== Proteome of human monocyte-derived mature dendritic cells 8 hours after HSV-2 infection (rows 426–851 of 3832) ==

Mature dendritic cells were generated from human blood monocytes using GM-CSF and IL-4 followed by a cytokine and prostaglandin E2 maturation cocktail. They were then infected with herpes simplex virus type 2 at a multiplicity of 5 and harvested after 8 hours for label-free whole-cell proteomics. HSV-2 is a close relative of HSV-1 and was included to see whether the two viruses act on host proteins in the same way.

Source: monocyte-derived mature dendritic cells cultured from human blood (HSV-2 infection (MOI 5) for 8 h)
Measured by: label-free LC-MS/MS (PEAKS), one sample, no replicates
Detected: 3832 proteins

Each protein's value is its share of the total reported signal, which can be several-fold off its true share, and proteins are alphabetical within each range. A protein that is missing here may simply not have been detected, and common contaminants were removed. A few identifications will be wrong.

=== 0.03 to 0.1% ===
symbol	accession	organism
ABI1	A0A0A0MRT6	Homo sapiens
ACTN4	O43707	Homo sapiens
ACTR1A	P61163	Homo sapiens
AHCY	P23526	Homo sapiens
AIFM1	O95831	Homo sapiens
AKR1A1	P14550	Homo sapiens
AKR1B1	P15121	Homo sapiens
ALOX15B	O15296	Homo sapiens
ARCN1	B0YIW6	Homo sapiens
ARF4	P18085	Homo sapiens
ARHGEF2	V9GYM8	Homo sapiens
ATOX1	O00244	Homo sapiens
ATP1A1	P05023	Homo sapiens
ATP5F1C	P36542	Homo sapiens
ATP5MG	O75964	Homo sapiens
ATP6V1E1	P36543	Homo sapiens
ATP6V1G1	O75348	Homo sapiens
ATP6V1H	Q9UI12	Homo sapiens
BID	P55957	Homo sapiens
BSG	P35613	Homo sapiens
CACYBP	Q9HB71	Homo sapiens
CAPN1	P07384	Homo sapiens
CCT4	P50991	Homo sapiens
CCT7	Q99832	Homo sapiens
CD59	P13987	Homo sapiens
CLIC2	O15247	Homo sapiens
COPB1	P53618	Homo sapiens
COPB2	P35606	Homo sapiens
COPE	O14579	Homo sapiens
COX4I1	P13073	Homo sapiens
COX7A2	P14406	Homo sapiens
CRABP2	P29373	Homo sapiens
CTSB	P07858	Homo sapiens
DDT	P30046	Homo sapiens
DHRS7	Q9Y394	Homo sapiens
DHX9	Q08211	Homo sapiens
DNM2	P50570	Homo sapiens
DPP3	G3V180	Homo sapiens
DYNC1I2	Q13409	Homo sapiens
EIF6	P56537	Homo sapiens
ELOB	B8ZZU8	Homo sapiens
ELOC	E5RHG8	Homo sapiens
EPRS1	P07814	Homo sapiens
ERO1A	Q96HE7	Homo sapiens
ETFB	P38117	Homo sapiens
EWSR1	B0QYK0	Homo sapiens
FKBP5	Q13451	Homo sapiens
FLII	Q13045	Homo sapiens
FNBP1	Q96RU3	Homo sapiens
FUS	P35637	Homo sapiens
GALM	Q96C23	Homo sapiens
GLS	O94925	Homo sapiens
GNG5	P63218	Homo sapiens
GRHPR	Q9UBQ7	Homo sapiens
GSPT1	P15170	Homo sapiens
H2AZ1	P0C0S5	Homo sapiens
HDGF	P51858	Homo sapiens
HINT1	P49773	Homo sapiens
HLA-DQB1	P01920	Homo sapiens
HNRNPA0	Q13151	Homo sapiens
HNRNPDL	A0A087WUK2	Homo sapiens
HNRNPF	P52597	Homo sapiens
HNRNPR	O43390	Homo sapiens
HNRNPUL2	Q1KMD3	Homo sapiens
HSPE1	P61604	Homo sapiens
ITGAM	P11215	Homo sapiens
KCTD12	Q96CX2	Homo sapiens
KHSRP	Q92945	Homo sapiens
LGALS9	O00182	Homo sapiens
LMAN1	P49257	Homo sapiens
LOC102724023	A0A0B4J2D5	Homo sapiens
LRRC59	Q96AG4	Homo sapiens
LRSAM1	Q6UWE0	Homo sapiens
MAN2B1	O00754	Homo sapiens
MAP2K1	Q02750	Homo sapiens
MAPK1	P28482	Homo sapiens
MAT2A	P31153	Homo sapiens
MGST1	P10620	Homo sapiens
MT-CO2	P00403	Homo sapiens
MTHFD2	P13995	Homo sapiens
MYCBP	Q99417	Homo sapiens
NAPA	P54920	Homo sapiens
NARS1	O43776	Homo sapiens
NCEH1	Q6PIU2	Homo sapiens
NEC2	P10218	Human herpesvirus 1
NONO	Q15233	Homo sapiens
NSF	I3L0N3	Homo sapiens
OGDH	Q02218	Homo sapiens
PACSIN2	Q9UNF0	Homo sapiens
PAFAH1B1	P43034	Homo sapiens
PAK2	Q13177	Homo sapiens
PFKL	P17858	Homo sapiens
PGLS	O95336	Homo sapiens
PGM2	Q96G03	Homo sapiens
PLEC	Q15149	Homo sapiens
PPP1CB	P62140	Homo sapiens
PPP1R14A	Q96A00	Homo sapiens
PPP2CA	P67775	Homo sapiens
PSMA7	O14818	Homo sapiens
PSMB3	P49720	Homo sapiens
RAB5A	P20339	Homo sapiens
RAD23B	P54727	Homo sapiens
RALY	Q9UKM9	Homo sapiens
RAP1B	P61224	Homo sapiens
RCN1	Q15293	Homo sapiens
REEP5	Q00765	Homo sapiens
REL	Q04864	Homo sapiens
RPL14	E7EPB3	Homo sapiens
RPL24	C9JNW5	Homo sapiens
RPL27	P61353	Homo sapiens
RPL32	F8W727	Homo sapiens
RPL35	P42766	Homo sapiens
RPL36	Q9Y3U8	Homo sapiens
RPL6	Q02878	Homo sapiens
RPS13	P62277	Homo sapiens
RPS16	P62249	Homo sapiens
RPS18	P62269	Homo sapiens
RPS20	P60866	Homo sapiens
RPS5	M0R0F0	Homo sapiens
RPS7	P62081	Homo sapiens
RPS9	A0A024R4M0	Homo sapiens
SAMSN1	Q9NSI8	Homo sapiens
SCCPDH	Q8NBX0	Homo sapiens
SCIMP	Q6UWF3	Homo sapiens
SCP2	P22307	Homo sapiens
SDHA	D6RFM5	Homo sapiens
SERPINB6	A0A024QZX5	Homo sapiens
SLC25A6	P12236	Homo sapiens
SNRPB	P14678	Homo sapiens
SNX2	O60749	Homo sapiens
SRP14	P37108	Homo sapiens
SRSF7	A0A0B4J1Z1	Homo sapiens
SSB	P05455	Homo sapiens
SSBP1	Q04837	Homo sapiens
STK4	Q13043	Homo sapiens
STXBP2	Q15833	Homo sapiens
SUMO3	P55854	Homo sapiens
SYNGR2	O43760	Homo sapiens
TK	P03176	Human herpesvirus 1
TMOD3	Q9NYL9	Homo sapiens
TMX1	Q9H3N1	Homo sapiens
TNPO1	Q92973	Homo sapiens
TXNDC17	Q9BRA2	Homo sapiens
UBE2N	P61088	Homo sapiens
UGGT1	Q9NYU2	Homo sapiens
UL37	P10221	Human herpesvirus 1
UL48	P06492	Human herpesvirus 1
UQCRC1	P31930	Homo sapiens
UQCRC2	P22695	Homo sapiens
VAPA	Q9P0L0	Homo sapiens

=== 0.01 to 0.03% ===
symbol	accession	organism
ABHD10	Q9NUJ1	Homo sapiens
ACOT9	Q9Y305	Homo sapiens
ACP1	P24666	Homo sapiens
ACSL1	E7EPM6	Homo sapiens
ACSL3	O95573	Homo sapiens
ACSL4	O60488	Homo sapiens
ADGRE5	P48960	Homo sapiens
ADH5	P11766	Homo sapiens
ADK	P55263	Homo sapiens
ADSS2	P30520	Homo sapiens
AGFG2	O95081	Homo sapiens
AIMP1	Q12904	Homo sapiens
AIMP2	Q13155	Homo sapiens
AK2	P54819	Homo sapiens
AKR7A2	O43488	Homo sapiens
ALDH9A1	P49189	Homo sapiens
ALG2	Q9H553	Homo sapiens
ALYREF	E9PB61	Homo sapiens
AP1B1	C9J1E7	Homo sapiens
AP1M1	Q9BXS5	Homo sapiens
AP2A1	O95782	Homo sapiens
AP2B1	P63010	Homo sapiens
AP2M1	E9PFW3	Homo sapiens
APEH	P13798	Homo sapiens
APOBR	Q0VD83	Homo sapiens
ARF5	P84085	Homo sapiens
ARRB1	P49407	Homo sapiens
ASMTL	O95671	Homo sapiens
ATG3	Q9NT62	Homo sapiens
ATP2A2	H7C5W9	Homo sapiens
ATP5J2-PTCD1	G3V325	Homo sapiens
ATP5ME	P56385	Homo sapiens
ATP5MK	Q96IX5	Homo sapiens
ATP6V1C1	P21283	Homo sapiens
ATP6V1D	Q9Y5K8	Homo sapiens
ATP6V1F	Q16864	Homo sapiens
CAND1	Q86VP6	Homo sapiens
CAPN2	P17655	Homo sapiens
CBR1	P16152	Homo sapiens
CCAR2	Q8N163	Homo sapiens
CCT5	E9PCA1	Homo sapiens
CD1B	P29016	Homo sapiens
CD86	H7C4F8	Homo sapiens
CDA	P32320	Homo sapiens
CDV3	Q9UKY7	Homo sapiens
CELF2	A0A0J9YXJ0	Homo sapiens
CEP170	Q5SW79	Homo sapiens
CHMP4B	Q9H444	Homo sapiens
CLINT1	Q14677	Homo sapiens
CLTA	P09496	Homo sapiens
CMPK1	P30085	Homo sapiens
COMMD4	H3BM91	Homo sapiens
COX5A	H3BNX8	Homo sapiens
CPPED1	Q9BRF8	Homo sapiens
CPSF6	Q16630	Homo sapiens
CPT1A	P50416	Homo sapiens
CSK	P41240	Homo sapiens
CTSZ	Q9UBR2	Homo sapiens
CYBB	P04839	Homo sapiens
DARS1	P14868	Homo sapiens
DAZAP1	K7EQ55	Homo sapiens
DCTN2	Q13561	Homo sapiens
DDX17	Q92841	Homo sapiens
DHCR24	Q15392	Homo sapiens
DHX57	Q6P158	Homo sapiens
DLST	P36957	Homo sapiens
DNAJB11	Q9UBS4	Homo sapiens
DSP	P15924	Homo sapiens
DST	Q03001	Homo sapiens
DYNLRB1	B1AKR6	Homo sapiens
EEA1	Q15075	Homo sapiens
EFHD2	Q96C19	Homo sapiens
EIF2S1	P05198	Homo sapiens
EIF3A	Q14152	Homo sapiens
EIF3F	O00303	Homo sapiens
EIF3I	Q13347	Homo sapiens
EIF3J	O75822	Homo sapiens
EIF4A3	P38919	Homo sapiens
EIF4E	P06730	Homo sapiens
EIF4G1	Q04637	Homo sapiens
EIF5	P55010	Homo sapiens
ELAVL1	Q15717	Homo sapiens
ELMO2	Q5JVZ5	Homo sapiens
EPB41L2	E9PHY5	Homo sapiens
EPS15	P42566	Homo sapiens
ERAP1	Q9NZ08	Homo sapiens
ERH	P84090	Homo sapiens
ERP44	Q9BS26	Homo sapiens
ESD	P10768	Homo sapiens
ETF1	P62495	Homo sapiens
ETHE1	O95571	Homo sapiens
F11R	Q9Y624	Homo sapiens
FABP3	S4R371	Homo sapiens
FKBP15	Q5T1M5	Homo sapiens
FKBP2	P26885	Homo sapiens
FUBP3	Q96I24	Homo sapiens
GAA	P10253	Homo sapiens
GABARAPL2	P60520	Homo sapiens
GARS1	P41250	Homo sapiens
GART	P22102	Homo sapiens
GET3	O43681	Homo sapiens
GFPT1	Q06210	Homo sapiens
GGCT	O75223	Homo sapiens
GLO1	Q04760	Homo sapiens
GLRX	P35754	Homo sapiens
GNA13	Q14344	Homo sapiens
GNAI3	P08754	Homo sapiens
GOT2	P00505	Homo sapiens
GPD2	P43304	Homo sapiens
GRB2	P62993	Homo sapiens
GYG1	P46976	Homo sapiens
H1-0	P07305	Homo sapiens
H1-5	P16401	Homo sapiens
HLA-DPB1	P04440	Homo sapiens
HLA-DQA1	P01909	Homo sapiens
HM13	Q8TCT9	Homo sapiens
HMGA1	P17096	Homo sapiens
HMGB2	P26583	Homo sapiens
HNRNPH2	P55795	Homo sapiens
HPRT1	P00492	Homo sapiens
HSD11B1	P28845	Homo sapiens
HSD17B10	Q99714	Homo sapiens
HSD17B12	Q53GQ0	Homo sapiens
HUWE1	Q7Z6Z7	Homo sapiens
IARS	J3KR24	Homo sapiens
IMPDH2	P12268	Homo sapiens
IRF4	Q15306	Homo sapiens
ITGAX	H3BN02	Homo sapiens
KARS1	Q15046	Homo sapiens
KHDRBS1	Q07666	Homo sapiens
KIF5B	P33176	Homo sapiens
KPNA4	O00629	Homo sapiens
LAMP2	P13473	Homo sapiens
LAMTOR1	Q6IAA8	Homo sapiens
LAMTOR3	Q9UHA4	Homo sapiens
LONP1	P36776	Homo sapiens
LPCAT2	Q7L5N7	Homo sapiens
LYPLA1	O75608	Homo sapiens
LYPLA2	O95372	Homo sapiens
MARS1	P56192	Homo sapiens
MATR3	P43243	Homo sapiens
MBOAT7	Q96N66	Homo sapiens
MCP	P06491	Human herpesvirus 1
ME2	P23368	Homo sapiens
MESD	Q14696	Homo sapiens
METTL7A	H0YI09	Homo sapiens
MMUT	P22033	Homo sapiens
MPO	P05164	Homo sapiens
MTAP	B4DUC8	Homo sapiens
MTDH	Q86UE4	Homo sapiens
MVD	P53602	Homo sapiens
MYO18A	A0A0D9SFK2	Homo sapiens
MYO1F	O00160	Homo sapiens
NADSYN1	Q6IA69	Homo sapiens
NAGK	Q9UJ70	Homo sapiens
NCKAP1L	P55160	Homo sapiens
NDRG1	Q92597	Homo sapiens
NFKB2	Q00653	Homo sapiens
NIBAN2	Q96TA1	Homo sapiens
NIPSNAP1	Q9BPW8	Homo sapiens
NPEPPS	E9PLK3	Homo sapiens
NT5C2	P49902	Homo sapiens
PA2G4	Q9UQ80	Homo sapiens
PABPN1	Q86U42	Homo sapiens
PC	P11498	Homo sapiens
PCMT1	A0A0A0MRJ6	Homo sapiens
PDCD6IP	Q8WUM4	Homo sapiens
PDHA1	P08559	Homo sapiens
PDHB	P11177	Homo sapiens
PEPD	P12955	Homo sapiens
PHB1	P35232	Homo sapiens
PHB2	J3KPX7	Homo sapiens
PHGDH	O43175	Homo sapiens
PHPT1	Q9NRX4	Homo sapiens
PI4K2A	Q9BTU6	Homo sapiens
PITPNB	P48739	Homo sapiens
PPP1R7	Q15435	Homo sapiens
PREP	P48147	Homo sapiens
PRKAR1A	P10644	Homo sapiens
PRKCD	Q05655	Homo sapiens
PRMT1	E9PKG1	Homo sapiens
PRPF19	Q9UMS4	Homo sapiens
PSAT1	Q9Y617	Homo sapiens
PSMB2	P49721	Homo sapiens
PSMB6	P28072	Homo sapiens
PSMB9	P28065	Homo sapiens
PSMC2	P35998	Homo sapiens
PSMC3	E9PM69	Homo sapiens
PSMC5	P62195	Homo sapiens
PSMC6	A0A087X2I1	Homo sapiens
PSMD1	Q99460	Homo sapiens
PSMD12	O00232	Homo sapiens
PSMD2	Q13200	Homo sapiens
PSMD3	O43242	Homo sapiens
PTGS1	P23219	Homo sapiens
PTPRC	P08575	Homo sapiens
PTPRE	P23469	Homo sapiens
RAB18	Q9NP72	Homo sapiens
RAB21	Q9UL25	Homo sapiens
RAB2A	P61019	Homo sapiens
RAB5B	P61020	Homo sapiens
RAB6A	P20340	Homo sapiens
RANBP1	P43487	Homo sapiens
RAP1A	P62834	Homo sapiens
RASSF2	P50749	Homo sapiens
RPL10	P27635	Homo sapiens
RPL18A	M0R1A7	Homo sapiens
RPL19	J3QR09	Homo sapiens
RPL21	P46778	Homo sapiens
RPL27A	E9PJD9	Homo sapiens
RPL29	P47914	Homo sapiens
RPL30	E5RI99	Homo sapiens
RPL38	P63173	Homo sapiens
RPL8	E9PKZ0	Homo sapiens
RPS10	P46783	Homo sapiens
RPS12	P25398	Homo sapiens
RPS14	P62263	Homo sapiens
RPS15A	P62244	Homo sapiens
RPS19	P39019	Homo sapiens
RRBP1	A0A087WVV2	Homo sapiens
RSU1	Q15404	Homo sapiens
SARS1	P49591	Homo sapiens
SEC13	A0A0C4DFR6	Homo sapiens
SEC31A	D6REX3	Homo sapiens
SEPTIN6	Q14141	Homo sapiens
SEPTIN9	Q9UHD8	Homo sapiens
SERBP1	Q8NC51	Homo sapiens
SGPL1	O95470	Homo sapiens
SIRPA	P78324	Homo sapiens
SLC25A24	Q6NUK1	Homo sapiens
SLC27A3	X6R3N0	Homo sapiens
SNRPC	A0A0A0MRR7	Homo sapiens
SNRPD1	P62314	Homo sapiens
SNX6	A0A0A0MRI2	Homo sapiens
SOAT1	P35610	Homo sapiens
SPCS1	Q9Y6A9	Homo sapiens
SPG21	Q9NZD8	Homo sapiens
SPN	P16150	Homo sapiens
SRI	P30626	Homo sapiens
SRSF2	J3QL05	Homo sapiens
SSR4	P51571	Homo sapiens
STAT5A	P42229	Homo sapiens
STRAP	Q9Y3F4	Homo sapiens
STX7	O15400	Homo sapiens
SUCLG1	P53597	Homo sapiens
SWAP70	Q9UH65	Homo sapiens
TBC1D13	Q9NVG8	Homo sapiens
TBCA	E5RHG6	Homo sapiens
TBXAS1	P24557	Homo sapiens
TCIRG1	Q13488	Homo sapiens
THEMIS2	Q5TEJ8	Homo sapiens
TIGAR	Q9NQ88	Homo sapiens
TM9SF2	Q99805	Homo sapiens
TMED7	Q9Y3B3	Homo sapiens
TMED9	Q9BVK6	Homo sapiens
TMEM33	P57088	Homo sapiens
TMEM43	Q9BTV4	Homo sapiens
TMPO	P42167	Homo sapiens
TPP2	P29144	Homo sapiens
TRA2B	P62995	Homo sapiens
TRIM28	Q13263	Homo sapiens
TRPV2	Q9Y5S1	Homo sapiens
TUBB2A	Q13885	Homo sapiens
TXNDC5	Q8NBS9	Homo sapiens
U2AF2	P26368	Homo sapiens
UQCRB	P14927	Homo sapiens
UQCRH	P07919	Homo sapiens
USO1	O60763	Homo sapiens
VARS	A0A140T936	Homo sapiens
VPS26A	O75436	Homo sapiens
VPS29	Q9UBQ0	Homo sapiens
VPS4B	O75351	Homo sapiens
WASF2	Q9Y6W5	Homo sapiens
WASHC5	Q12768	Homo sapiens
WIPF1	O43516	Homo sapiens
YARS1	P54577	Homo sapiens